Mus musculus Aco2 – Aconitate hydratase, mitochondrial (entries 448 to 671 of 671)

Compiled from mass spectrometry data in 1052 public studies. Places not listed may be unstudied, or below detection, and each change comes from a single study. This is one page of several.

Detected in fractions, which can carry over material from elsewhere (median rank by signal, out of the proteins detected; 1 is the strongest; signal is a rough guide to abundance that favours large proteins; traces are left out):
hepatic stellate cells, membranes [rank 110 of 3900 (1 study)]
dental epithelium, cytoplasm [rank 51 of 790 (1 study)]
primary myoblasts, cytoplasm [rank 120 of 3800 (1 study)]
spinal cord, insoluble fraction [rank 120 of 3800 (1 study)]
retina outer nuclear layer, outer nuclear layer [rank 110 of 3200 (1 study)]
lung, nuclear extract [rank 160 of 7400 (1 study)]
cerebral cortex, synaptic fraction [rank 86 of 1700 (1 study)]
triceps brachii muscle, myofibrillar fraction [rank 46 of 460 (1 study)]
lung, soluble fraction [rank 95 of 1900 (1 study)]
liver, nuclear extract [rank 180 of 6500 (1 study)]
liver, membranes [rank 140 of 3500 (1 study)]
frontal cortex, synaptosomes [rank 130 of 3000 (1 study)]
induced regulatory T cells, cell surface [rank 120 of 2400 (1 study)]
heart, integral membranes [rank 79 of 1100 (1 study)]
brain, myelin [rank 61 of 640 (5 studies, 38 to 270)]
cortical neuron neurites, neurites [rank 160 of 4500 (1 study)]
GT1-7 cells, light organelle pellet [rank 160 of 3500 (1 study)]
C2C12 cells, cytoplasm [rank 240 of 6900 (1 study)]
gonadal white adipocytes, culture medium [rank 260 of 6900 (1 study)]
TKE2 cells, extracellular vesicles [rank 110 of 1200 (1 study)]
retina, membranes [rank 160 of 2600 (2 studies, 38 to 280)]
urinary bladder, integral membranes [rank 140 of 1800 (1 study)]
lung, insoluble fraction [rank 140 of 2000 (1 study)]
bone marrow-derived macrophages, culture medium [rank 120 of 1200 (1 study)]
Renca cells, extracellular vesicles [rank 100 of 840 (1 study)]
RAW264.7 cells, extracellular vesicles [rank 110 of 930 (1 study)]
dental epithelium, nucleus [rank 160 of 2000 (1 study)]
C2C12 myotubes, culture medium [rank 130 of 1200 (1 study)]
brain, amyloid plaques [rank 110 of 610 (1 study)]
brain, extracellular vesicles [rank 160 of 1300 (3 studies, 64 to 230)]
iKras PDAC cells, OOPS organic phase [rank 220 of 2600 (1 study)]
kidney, integral membranes [rank 180 of 1700 (1 study)]
embryonic stem cells, cytosol [rank 260 of 3300 (1 study)]
skeletal muscle, insoluble fraction [rank 200 of 1800 (1 study)]
GT1-7 cells, mitochondria [rank 270 of 3400 (1 study)]
cytotoxic T cells, extracellular vesicles [rank 120 of 590 (1 study)]
cancer-associated fibroblasts, culture medium [rank 290 of 3400 (1 study)]
Tm1 cells, culture medium [rank 170 of 940 (1 study)]
astrocytes, culture medium [rank 320 of 3400 (1 study)]
RAW264.7 cells, phagosomes [rank 300 of 2800 (1 study)]
striatum, extracellular vesicles [rank 160 of 790 (1 study)]
splenic dendritic cells, plasma membrane [rank 220 of 1400 (1 study)]
small intestinal epithelial cells, cytosol [rank 410 of 4900 (1 study)]
Melan-a cells, culture medium [rank 170 of 850 (1 study)]
pancreas, extracellular matrix-enriched fraction [rank 210 of 1200 (1 study)]
hepatocytes, culture medium [rank 220 of 1400 (1 study)]
lung, extracellular vesicles [rank 370 of 3600 (1 study)]
MH-S cells, extracellular vesicles [rank 400 of 4300 (1 study)]
tail tendon, soluble fraction [rank 310 of 2600 (1 study)]
brain endothelial cells, culture medium [rank 280 of 2000 (1 study)]
bone marrow-derived dendritic cells, phagosomes [rank 300 of 2300 (1 study)]
3T3-J2 fibroblasts, culture medium [rank 210 of 1100 (1 study)]
4T1 cells, big extracellular vesicles [rank 160 of 620 (1 study)]
liver, post-nuclear supernatant [rank 410 of 3800 (1 study)]
cortical cultures, culture medium [rank 340 of 2500 (1 study)]
cortical cultures, culture medium (Mus musculus with Human alphaherpesvirus 1) [rank 340 of 2600 (1 study)]
sciatic nerve, myelin [rank 220 of 1000 (1 study)]
lung, integral membranes [rank 320 of 2200 (1 study)]
SCLC cells, extracellular vesicles [rank 330 of 2300 (1 study)]
9091 pancreatic cancer cells, culture medium [rank 370 of 2700 (1 study)]
cytotoxic T cells, culture medium [rank 230 of 1000 (1 study)]
stem cells, chromatin [rank 480 of 4300 (1 study)]
pancreatic cancer cells, culture medium [rank 390 of 2800 (1 study)]
bone marrow-derived macrophages, phagosomes [rank 340 of 2100 (1 study)]
placenta, extracellular vesicles [rank 280 of 1200 (1 study)]
8661 pancreatic cancer cells, culture medium [rank 430 of 2600 (1 study)]
M1 myeloid leukemia cells, cell surface [rank 260 of 990 (1 study)]
bone marrow c-Kit+ cells, culture medium [rank 300 of 1000 (1 study)]
adipocytes, extracellular vesicles [rank 390 of 1800 (1 study)]
liver, nucleus [rank 500 of 2800 (1 study)]
primary hepatocytes, culture medium [rank 530 of 2900 (1 study)]
testis, 80S ribosomes [rank 370 of 1400 (1 study)]
spleen, integral membranes [rank 480 of 2200 (1 study)]
reprogrammed hepatocytes, culture medium [rank 420 of 1700 (1 study)]
liver, extracellular matrix [rank 560 of 2800 (1 study)]
iKras PDAC cells, RNA-bound proteins (OOPS interface) [rank 520 of 2200 (1 study)]
cortical neurons, membranes [rank 520 of 2100 (1 study)]
fibroblasts, culture medium [rank 500 of 1900 (2 studies, 440 to 560)]
intestine, integral membranes [rank 510 of 1900 (1 study)]
T-cell blasts, exosomes [rank 700 of 3500 (1 study)]
embryonic stem cells, nuclear extract [rank 710 of 3200 (2 studies, 430 to 980)]
embryonic stem cells, nucleus [rank 850 of 4200 (3 studies, 660 to 1700)]
bone marrow neutrophils, neutrophil extracellular traps (Mus musculus with SFTS virus) [rank 940 of 4200 (1 study)]
T-cell blasts, T-cell immunological synaptosomes [rank 840 of 3300 (1 study)]
brain endothelial cells, extracellular vesicles [rank 1100 of 4900 (1 study)]
embryonic stem cells, mitotic chromosomes [rank 860 of 3100 (1 study)]
dermal microvascular endothelial cells, extracellular vesicles [rank 950 of 3300 (1 study)]
bone marrow neutrophils, neutrophil extracellular traps [rank 1200 of 4600 (1 study)]
pluripotent stem cells, chromatin [rank 1400 of 5600 (1 study)]
bone marrow, cytoplasm [rank 1800 of 7300 (1 study)]

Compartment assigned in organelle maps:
mitochondrion [cortical neurons, primary neurons, kidney, liver, tibialis anterior muscle, E14TG2a cells, RAW264.7 cells]

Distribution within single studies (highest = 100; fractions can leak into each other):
brown adipose tissue mitochondria 100, heart mitochondria 70, kidney mitochondria 24, liver mitochondria 8
blastocyst 100, 4-cell embryo 51, 8-cell embryo 50, morula 44, down to metaphase II oocytes 32
right ventricle 100, left ventricle 84, right atrium 44, left atrium 43
heart 100, skeletal muscle 57, kidney 52, cerebellum 52, down to spleen 28
intestinal smooth muscle 100, intestinal villus 54, intestinal crypt (Paneth cell-enriched) 14
kidney 100, lung 22, thymus 8, spleen 6
skeletal muscle 100, muscle-tendon junction 87, tendon 46
kidney 100, brain 66, liver 36
heart 100, skeletal muscle 52, kidney 18, brain 17, down to spleen 3
dorsal spinal cord 100, sciatic nerve 40, dorsal root ganglion 40, paw skin 23
cone photoreceptors 100, retina 75, rod photoreceptors 40
fractions of 4T1 cells: motile vesicles 100, blebbisomes 47, 2800 g pellet 28, large extracellular vesicles 7, down to small extracellular vesicles 1

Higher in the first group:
secreted proteins in concentrated culture supernatant of mouse 9091 pancreatic cancer cells; trametinib plus nintedanib (7 days) vs untreated: 1.9x (n=3)
splenic CD23+ B cells from mice, purified and stimulated in vitro; TLR9 ligand added vs none, in Rock1 knockout B cells stimulated with anti-IgM and anti-CD40: 1.4x (n=4)
blastocysts from C57BL/6J female x PWK/PhJ male mice, cultured in vitro from 8-cell embryos vs full-grown oocytes of C57BL/6J female mice; blastocyst vs full-grown oocyte: 2.8x (n=2)
brain of C57BL/6J mice; 4 weeks vs 1 week of age: 3.3x (n=9)
brown adipose tissue of mice; 12 weeks high-fat diet vs chow diet, in wild type: 1.7x (n=4)
CD8+ T cells from mouse spleen expanded ex vivo; CpG ODN 1668 vs vehicle control: 1.7x (n=5)
decellularized extracellular matrix of colon from mice; DSS colitis day 80 vs healthy: 3.8x (n=5)
mouse embryonic fibroblasts and early iPSC colonies during reprogramming with Yamanaka factors; CYLD-deficient vs wild-type, day 3 of reprogramming: 1.7x (n=3)
mouse embryonic fibroblasts and early iPSC colonies during reprogramming with Yamanaka factors; CYLD-deficient vs wild-type, day 4 of reprogramming: 1.7x (n=3)
46C mouse embryonic stem cells; 2i + LIF medium vs serum + LIF medium: 1.6x (n=2)
mouse EPP2 pancreatic cancer cells with doxycycline-induced Cas9; Ctu1 knockout vs control, both with 50 nM rapamycin: 1.6x (n=5)
mouse EPP2 pancreatic cancer cells with doxycycline-induced Cas9; Elp3 knockout vs control, both with 50 nM rapamycin: 1.5x (n=5)
ultrapure mitochondria isolated from hearts of 17-week-old mice; Ssbp1 knockout vs control: 1.6x (n=5)
mini-gut organoids grown from mouse Lgr5+ intestinal stem cells in Matrigel; differentiated enterocyte-like state (Wnt inhibition with IWP-2) vs crypt-like state (Wnt stimulation with CHIR99021): 1.7x (n=3)
culture medium of mini-gut organoids grown from mouse Lgr5+ intestinal stem cells; differentiated enterocyte-like state (Wnt inhibition with IWP-2) vs crypt-like state (Wnt stimulation with CHIR99021): 2.3x (n=2)
mini-gut organoids grown in Matrigel from mouse Lgr5+ intestinal stem cells; differentiated (Wnt inhibition, IWP-2) vs crypt-like (Wnt stimulation, CHIR99021): 1.7x (n=3)
cultured mouse keratinocytes co-cultured with dermal fibroblasts; Foxn1 overexpression vs GFP control, both in hypoxia: 1.6x
kidney of C57BL/6J mice; 4 weeks vs 1 week of age: 3.3x (n=10)
liver of male C57BL/6 mice; NPLC0393 vs no NPLC0393, both with CCl4: 1.4x (n=3)
liver tissue of adult male C57BL/6N mice on a high-fat diet; IMT vs vehicle, both on a high-fat diet: 1.6x (n=3)
ultrapure mitochondria isolated from liver of adult male C57BL/6N mice on a chow diet; IMT vs vehicle, both on a chow diet: 1.5x (n=3)
liver of mice; liver-specific Lonp1 knockout vs wild type: 1.9x (n=3)
oocyte-like cells (mini-oocytes) induced in culture from mouse embryonic stem cells vs fully grown oocytes collected from ovaries of mice; 4F mini-oocytes (day 21) vs in vivo fully grown oocytes: 3.1x (n=3)
oocyte-like cells (mini-oocytes) induced in culture from mouse embryonic stem cells vs fully grown oocytes collected from ovaries of mice; 8F mini-oocytes (day 21) vs in vivo fully grown oocytes: 2.7x (n=3)
primary hepatocytes isolated from liver of adult male C57BL/6NTac mice and 2D-cultured vs liver of adult male C57BL/6NTac mice; 24 h 2D culture of primary hepatocytes vs whole liver: 4.4x (n=8)
phagosomes isolated from RAW264.7 mouse macrophages; IFN-γ activation vs resting: 2.3x (n=3)
subcutaneous white adipose tissue of male C57BL/6J mice; cold (5 °C) vs thermoneutral (30 °C), 3 weeks: 6.4x (n=5)
white adipose tissue of mice; 5% protein vs 20% protein diet, both high-carbohydrate, wild type: 3x (n=4)

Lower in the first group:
conditioned medium of lethally irradiated mouse 3T3-J2 fibroblast feeder cells; low-quality vs standard-quality feeder layer, medium at 6 h: 1.7x (n=3)
conditioned medium of lethally irradiated mouse 3T3-J2 fibroblast feeder cells; low-quality vs standard-quality feeder layer, medium at 16 h: 1.6x (n=3)
3T3-L1 adipocytes differentiated in culture; Lactobacillus reuteri lysate vs untreated, day 8 of differentiation: 2x (n=4)
B cells purified from lymph nodes of adult C57BL/6 mice; anti-CD40 + IL-4 (40 h) vs naive: 1.6x (n=3)
B cells purified from lymph nodes of adult C57BL/6 mice; anti-IgM + anti-CD40 (40 h) vs naive: 1.6x (n=3)
B cells purified from lymph nodes of adult C57BL/6 mice; anti-IgM + anti-CD40 + IL-4 (40 h) vs naive: 1.5x (n=3)
B cells purified from lymph nodes of adult C57BL/6 mice; anti-IgM + IL-4 (40 h) vs naive: 1.6x (n=3)
cytoplasmic fraction of bone marrow cells from INR leukemic mice co-cultured with bone marrow endothelial cells; Compound 27 Elovl1 inhibitor (5 days) vs vehicle: 1.7x (n=3)
conditioned medium (secretome) of cultured wild-type mouse bone marrow-derived macrophages; M1 polarisation vs M0, wild-type macrophages: 3x (n=4)
myelin purified from brains of mice; Fa2h knockout vs wild type, at 13 months of age: 1.4x (n=3)
CD8+ T cells from wild-type mice; CD3/CD28 stimulation for 48 h vs not stimulated, Foxk1 knockout: 1.8x (n=4)
cerebrospinal fluid of mice; A30P alpha-synuclein transgenic vs wild type, at 18 months of age: 2.1x (n=6)
cochleae of male BALB/c mice vs cochleae of adult male BALB/c mice; neonatal vs normal-hearing adult: 2.6x (n=3)
EpCAM+ colonic epithelial cells sorted from distal colon of C57BL/6 mice; wild-type C. rodentium-attached cells (6 dpi) vs uninfected: 1.8x (n=3)
EpCAM+ colonic epithelial cells sorted from distal colon of C57BL/6 mice; CRM12 C. rodentium-attached cells (6 dpi) vs uninfected: 1.6x (n=3)
in vitro activated cytotoxic T lymphocytes from mouse, maintained in IL-2; Usp30 knockout vs wild type, IL-2 maintained: 2.8x (n=4)
in vitro activated cytotoxic T lymphocytes from mouse, maintained in IL-2; Usp30 knockout vs wild type, both restimulated with anti-CD3 for 4.5 h: 2.6x (n=4)
in vitro activated cytotoxic T lymphocytes from mouse, maintained in IL-2; Usp30 knockout vs wild type, both restimulated with anti-CD3 for 4.5 h plus cycloheximide: 3.1x (n=4)
mouse embryonic stem cells (E14TG2a) differentiated towards epiblast-like cells; 48 h of epiblast-like cell induction vs untreated: 1.6x (n=4)
mouse embryonic stem cells (E14TG2a) differentiated towards epiblast-like cells; 72 h of epiblast-like cell induction vs untreated: 1.5x (n=4)
mouse E14Tg2a embryonic stem cells; serum/LIF steady state vs 2iL ground state: 1.8x (n=3)
mouse E14Tg2a embryonic stem cells; epiblast-like stem cells (72 h) vs 2iL ground state: 1.6x (n=3)
mouse E14Tg2a embryonic stem cells; 2iL to serum/LIF for 3 days vs 2iL: 1.5x (n=3)
mouse E14Tg2a embryonic stem cells; 2iL to serum/LIF for 7 days vs 2iL: 1.6x (n=3)
epiblast-like cells differentiated for 48 h from mouse J1 embryonic stem cells vs naive mouse J1 embryonic stem cells cultured in 2i/LIF; epiblast-like cells (48 h differentiation) vs naive embryonic stem cells, both wild type: 1.5x (n=3)
epididymal visceral white adipose tissue of mice; 4 weeks high-fat diet then 4 weeks chow vs 8 weeks regular chow: 1.8x (n=5)
medium conditioned for 24 h by gonadal white adipose tissue adipocytes from high-fat-diet-fed mice; medium from Atg7 knockout adipocytes vs medium from wild type adipocytes, both on high-fat diet: 1.6x (n=4)
immortalized bone-marrow-derived macrophages from mice; Pam3CSK4 priming then transfected lipid IVa vs untreated: 2.6x (n=3)
inguinal white adipose tissue of adult male C57BL/6J mice; high-fat diet-induced obesity vs chow-fed control: 1.8x (n=5)
intestinal epithelial cells isolated from the colon of mice; wild-type Citrobacter rodentium infection vs uninfected: 1.6x (n=2)
kidney of adult mice; unilateral ureteral obstruction vs sham operation: 4.3x (n=5)
liver of C57BL/6N-background mice; Apc/Smad4 intestinal cancer cachexia vs wild-type littermates, females: 1.4x (n=2)
liver of C57BL/6N-background mice; Apc/Smad4 intestinal cancer cachexia vs wild-type littermates, males: 1.4x (n=2)
liver of BALB/c nude mice; SEKI melanoma xenograft cachexia vs tumour-free controls, females: 1.4x (n=2)
liver of LAP-tTA/tetO-MYC mice; MYC-driven hepatocellular carcinoma (MYC on) vs normal liver (MYC off): 1.7x (n=9)
livers of adult female mice after 24 h fasting; hepatocyte Tsc1 knockout with RagA GTP vs wild type: 1.5x (n=4)
matrix vesicles isolated from extracellular matrix of MC3T3-E1 mouse osteoblast cultures; day 21 vs day 7 of osteogenic differentiation: 1.9x (n=3)
mouse NIH-3T3 fibroblasts; valinomycin vs vehicle: 2.7x (n=3)
oocytes isolated from mouse ovaries; postnatal day 5 vs day 2: 2x (n=6)
serum-free conditioned medium of mouse RAW264.7 macrophage cells; DMXAA (4 h) vs DMSO: 1.7x (n=3)
right ventricle of mice; Pkp2 conditional knockout vs control: 1.5x (n=5)
laser-microdissected type IIa fibers of soleus and tibialis anterior muscle from mice; homozygous R349P desmin knock-in vs wild type, type IIa fibers: 3x (n=3)
flow-sorted splenic CD4+ T cells from Plasmodium chabaudi-infected mice at day 6 of infection; activated (CD11a-positive) vs control (CD11a-negative) CD4+ T cells, in P2rx7 knockout mice: 1.6x (n=3)
superior mesenteric artery of 14-week-old mice; smooth muscle-specific LRP1 knockout vs wild type: 1.8x (n=4)
visceral white adipose tissue of adult male C57BL/6 mice; high-fat diet vs control diet: 1.5x (n=6)

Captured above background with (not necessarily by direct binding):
pull-downs with anti-gephyrin or control binders from cortex and hippocampus lysates of adult C57BL/6J mice vs pull-downs with control IgG from cortex and hippocampus lysates of adult C57BL/6J mice; anti-gephyrin antibody 3B11 pull-down vs control IgG pull-down: quantified only in 3B11 antibody (n=3, technical repeats)
APEX2 proximity-labelling streptavidin pull-downs from mouse C2C12 myoblasts; Twinkle-APEX2 vs empty vector: 11x (n=3)
APEX2 proximity-labelling streptavidin pull-downs from mouse C2C12 myoblasts; Twinkle-K320E-APEX2 vs empty vector: 17x (n=3)
PIP-bead pull-downs from mouse CD4+ T cells; PI(4,5)P2 beads vs control beads: 4.1x (n=2)
streptavidin pull-downs of biotinylated proteins from embryoid bodies derived from mouse E14 embryonic stem cells; BioID2-CLUH vs GFP-BioID2: quantified only in EB BioID2-CLUH (n=3)
streptavidin pull-downs of biotinylated proteins from mouse E14 embryonic stem cells; BioID2-CLUH vs GFP-BioID2: quantified only in ESC BioID2-CLUH (n=3)
pull-downs from nucleoplasmic fractions of livers of wild-type mice vs pull-downs from pooled nucleoplasmic and nucleolar fractions of livers of wild-type mice; BMAL1 pull-down vs IgG, nucleoplasmic fraction at ZT20: 2.3x (n=4)
streptavidin pull-downs from mouse N2a cells stably expressing myc-APEX2-CCNF; APEX2-CCNF biotinylation with biotin-phenol vs without biotin-phenol: 2.6x (n=3)
anti-CHD1 pull-downs of crosslinked chromatin from mouse prostate adenocarcinoma epithelial cells vs anti-IgG pull-downs of crosslinked chromatin from mouse prostate adenocarcinoma epithelial cells; CHD1 antibody pull-down vs IgG control pull-down: 2.1x (n=2)
antibody-guided proximity-labeling pull-downs from mouse RAW264.7 macrophage cells; SSBP1 antibody vs PABPC1 antibody: 3.9x (n=3)
streptavidin pull-downs of biotinylated proteins from mouse RAW264.7 macrophage cells expressing TurboID; TurboID-TTP pull-down vs TurboID alone, both after LPS for 4 h: 2.2x (n=3)
streptavidin pull-downs of biotinylated proteins from mouse RAW264.7 macrophage cells expressing TurboID; TurboID-TTP pull-down vs TurboID alone, both after epoxomicin for 4 h: 2.1x (n=3)
sciatic nerve axoplasm of mice, pulled down with biotinylated RNA; B2 SINE 5' fragment RNA pull-down vs biotin-only pull-down: 2.8x (n=3)
sciatic nerve axoplasm of mice, pulled down with biotinylated RNA; B2 SINE 3' fragment RNA pull-down vs biotin-only pull-down: 2.4x (n=3)

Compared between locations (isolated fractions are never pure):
Mus musculus 4T1 cells; big EVs vs small EVs: quantified only in big EVs (n=3)
extracellular vesicles from mouse 4T1 breast cancer cells; MoVes vs small EVs: 200x higher (n=3)
extracellular vesicles from mouse 4T1 breast cancer cells; MoVes vs large EVs: 12x higher (n=3)
Mus musculus brain; pericentric heterochromatin vs whole nuclei, brain: 540x lower (n=3)
Mus musculus; dorsal spinal cord vs dorsal root ganglia: 2.6x higher (n=6)
Mus musculus; heart vs skeletal muscle: 1.7x higher (n=4)
laser-capture microdissected regions of mouse small intestine; crypt region (Paneth cell-enriched) vs smooth muscle: 5.8x lower (n=3)
Mus musculus mitochondria; kidney vs liver: 2.9x higher (n=5)
Mus musculus; kidney vs brain: 1.5x higher (n=2)
Mus musculus nuclear extract; kidney vs liver, ZT4: 2.1x higher (n=3)
Mus musculus nuclear extract; kidney vs liver, ZT7: 4.5x higher (n=3)
Mus musculus nuclear extract; kidney vs liver, ZT10: 2.9x higher (n=3)
Mus musculus; abscess vs cortex, 4 days post infection: 3.6x lower (n=3)
heart tissue of mice; left atrium vs left ventricle: 1.9x lower (n=3)
Mus musculus mitochondria; liver vs heart: 8.4x lower (n=5)
Mus musculus; liver vs kidney: 1.5x lower (n=4)
Mus musculus liver; pericentric heterochromatin vs whole nuclei, liver: 44x lower (n=3)
Mus musculus; liver vs brain: 1.8x lower (n=2)
Mus musculus; lung vs kidney: 5x lower (n=3)
Mus musculus nuclear extract; lung vs liver, ZT7: 1.9x higher (n=3)
Mus musculus nuclear extract; lung vs liver, ZT10: 2x lower (n=3)
Mus musculus; outer nuclear layer vs photoreceptor segments, in control mice: 3.7x lower (n=6)
heart tissue of mice; right atrium vs right ventricle: 2.3x lower (n=3)
myosin-heavy-chain-immunolabeled, laser-microdissected skeletal muscle fibers from soleus and tibialis anterior of wild-type mice; type IIx vs type I fibers: 1.5x higher (n=13)
Mus musculus; epithelial cell-enriched fraction vs whole jejunum tissue: 1.8x higher (n=9)
Mus musculus T-cell blasts; TIS vs parental cell lysate: 5.2x lower (n=3)
Mus musculus T-cell blasts; exosomes vs parental cell lysate: 4.9x lower (n=3)
Mus musculus T-cell blasts; TIS vs parental cell lysate: 3.4x lower (n=3)
Mus musculus T-cell blasts; exosomes vs parental cell lysate: 3.6x lower (n=3)
soleus muscle of mice, dissected into parts; tendon vs central muscle: 2.2x lower (n=4)
soleus muscle of mice, dissected into parts; tendon vs muscle-tendon junction: 2x lower (n=4)

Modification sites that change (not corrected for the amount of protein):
S559 phosphorylation (Q99KI0): mouse 3T3-L1 adipocytes differentiated in culture; TNF vs untreated, both insulin-stimulated: 2.1x lower (n=4)
S559 phosphorylation (Q99KI0): mouse Ba/F3 pro-B cells expressing JAK2 V617F; Ybx1 shRNA knockdown vs non-targeting shRNA: 7.2x lower (n=4)
S559 phosphorylation (Q99KI0): ULK1/ULK2 double knockout mouse embryonic fibroblasts; HBSS starvation (1 h) vs fed DMEM, in ULK1-re-expressing cells: 1.6x higher (n=5)